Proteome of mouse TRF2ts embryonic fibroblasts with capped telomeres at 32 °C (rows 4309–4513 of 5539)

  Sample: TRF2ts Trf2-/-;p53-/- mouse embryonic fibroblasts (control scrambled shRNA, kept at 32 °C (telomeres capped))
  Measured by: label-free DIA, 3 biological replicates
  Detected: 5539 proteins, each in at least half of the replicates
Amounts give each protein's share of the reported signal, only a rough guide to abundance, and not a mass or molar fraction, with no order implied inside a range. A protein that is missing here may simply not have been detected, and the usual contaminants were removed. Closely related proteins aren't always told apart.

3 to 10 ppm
Gene,Protein id
Abcc1,O35379
Acd,Q5EE38
Acp6,Q8BP40
Adam9,Q61072
Adar,Q99MU3
Aif1l,Q9EQX4
Aldh3a2,P47740
Aldh7a1,Q9DBF1
Anapc2,Q8BZQ7
Ankrd13a,Q80UP5
Ano8,Q6PB70
Arhgap31,A6X8Z5
Arid4a,F8VPQ2
Arnt,P53762
Atf7,Q8R0S1
Atn1,O35126
Atp1b1,P14094
Aurkaip1,Q9DCJ7
Avl9,Q80U56
Axin1,O35625
Bloc1s4,Q8VED2
Cacul1,Q8R0X2
Caskin2,Q8VHK1
Ccdc127,Q3TC33
Cdc123,Q8CII2
Cdca2,Q14B71
Cdk5rap2,Q8K389
Cdkn1b,P46414
Chchd1,Q9CQA6
Chchd7,Q8K2Q5
Chmp4c,Q9D7F7
Cisd3,B1AR13
Cog8,Q9JJA2
Copg2,Q9QXK3
Crocc,Q8CJ40
Cwf19l2,Q8BG79
Cyth2,P63034
D17h6s53e,Q9Z1R4
Dcaf5,Q80T85
Dip2b,Q3UH60
Dlg5,E9Q9R9
Dnajb14,Q149L6
Dnajc15,Q78YY6
Dph1,Q5NCQ5
Drosha,Q5HZJ0
Dsn1,Q9CYC5
Dtna,Q9D2N4
Dusp11,Q6NXK5
Dync2i2,Q5U4F6
Ehbp1,Q69ZW3
Eif2s3y,Q9Z0N2
Elmo2,Q8BHL5
Ercc3,P49135
Ereg,Q61521
Erf,P70459
Evi5,P97366
Exoc6b,A6H5Z3
Fadd,Q61160
Fam117b,Q3U3E2
Fam3a,Q9D8T0
Fat3,Q8BNA6
Fbn1,Q61554
Fdx2,Q9CPW2
Fgfr1,P16092
Foxj3,Q8BUR3
Foxp1,P58462
Gabpa,Q00422
Galnt1,O08912
Gba1,P17439
Gem,P55041
Grb14,Q9JLM9
Grn,P28798
Gtf3c2,Q8BL74
Guk1,Q64520
H3c1/H3c2,P68433
Haus7,Q8BKT8
Hmg20a,Q9DC33
Hras,Q61411
Hsd17b7,O88736
Ibtk,Q6ZPR6
Igfbp6,P47880
Ino80c,Q8BHA0
Ints9,Q8K114
Iqcb1,Q8BP00
Jade3,Q6IE82
Katnb1,Q8BG40
Kif18b,Q6PFD6
Lactb,Q9EP89
Ldlrap1,Q8C142
Maco1,Q7TQE6
Mapre2,Q8R001
Mbip,Q99LQ1
Med11,Q9D8C6
Med19,Q8C1S0
Med6,Q921D4
Mef2d,Q63943
Mgrn1,Q9D074
Mis12,Q9CY25
Mpp7,Q8BVD5
Mrpl37,Q921S7
Mt1,P02802
Mtcl2,E1U8D0
Mtmr3,Q8K296
Mtpap,Q9D0D3
Mylk2,Q8VCR8
N4bp1,Q6A037
Ncoa3,O09000
Nfatc2ip,O09130
Nfya,P23708
Noa1,Q9JJG9
Nrn1,Q8CFV4
Nucks1,Q80XU3
Nup37,Q9CWU9
Pank4,Q80YV4
Patz1,Q5NBY9
Pcdhb14,Q6PB90
Peg10,Q7TN75
Pik3r1,P26450
Pkp4,Q68FH0
Plekhf2,Q91WB4
Plod2,Q9R0B9
Pnpla6,Q3TRM4
Polr3c,Q9D483
Ppp1r12c,Q3UMT1
Ppp2r5c,Q60996
Prepl,Q8C167
Ptpn21,Q62136
Q80WR5,Q80WR5
Qrsl1,Q9CZN8
Rbbp5,Q8BX09
Recql,Q9Z129
Rfxap,Q8VCG9
Rnf41,Q8BH75
Rngtt,O55236
Rptor,Q8K4Q0
Rpusd4,Q9CWX4
Rtn3,Q9ES97
Sec11a,Q9R0P6
Selenoo,Q9DBC0
Setd2,E9Q5F9
Setd6,Q9CWY3
Sh2b1,Q91ZM2
Slc30a4,O35149
Slc7a1,Q09143
Slc9a1,Q61165
Smad4,P97471
Smap2,Q7TN29
Smg5,Q6ZPY2
Smug1,Q6P5C5
Spag5,Q7TME2
Spred2,Q924S7
Stat5b,P42232
Stau2,Q8CJ67
Steap1,Q9CWR7
Stn1,Q8K2X3
Stx2,Q00262
Stx6,Q9JKK1
Synj2bp,Q9D6K5
Taf8,Q9EQH4
Tank,P70347
Tapt1,Q4VBD2
Tbc1d12,Q6A039
Tbc1d2b,Q3U0J8
Tbc1d5,Q80XQ2
Tceal8,Q9CZY2
Tcf4,Q60722
Tdrkh,Q80VL1
Tfdp1,Q08639
Thap12,Q9CUX1
Timm21,Q8CCM6
Tinf2,Q9QXG9
Tm9sf2,P58021
Tmed2,Q9R0Q3
Tmem132a,Q922P8
Tmem176b,Q9R1Q6
Tnk2,O54967
Tnrc6a,Q3UHK8
Triap1,Q9D8Z2
Trmt10a,Q8C1Z8
Trub2,Q91WG3
Tsc22d4,Q9EQN3
Tubb2a/Tubb2b,Q7TMM9
Ube2e1,P52482
Ube2r2,Q6ZWZ2
Ube2t,Q9CQ37
Usf1,Q61069
Usp1,Q8BJQ2
Vars2,Q3U2A8
Vps25,Q9CQ80
Vps35l,Q8BWQ6
Vps45,P97390
Vti1b,O88384
Wdr44,Q6NVE8
Wdr6,Q99ME2
Wdtc1,Q80ZK9
Xiap,Q60989
Xpa,Q64267
Xpc,P51612
Zcchc2,Q69ZB8
Zfand2b,Q91X58
Zfand5,O88878
Zmym3,Q9JLM4
Znf385a,Q8VD12
Znf431,E9QAG8
Znf609,Q8BZ47